Sus scrofa FAM118B (Protein FAM118B) [I3L632]

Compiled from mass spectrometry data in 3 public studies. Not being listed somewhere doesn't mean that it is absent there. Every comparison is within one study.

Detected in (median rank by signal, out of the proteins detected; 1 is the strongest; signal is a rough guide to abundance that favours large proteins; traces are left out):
sperm | rank 1100 of 1700 (1 study)
pancreas | rank 3600 of 6000 (1 study)
pancreatic ductal organoids | rank 4200 of 8300 (1 study)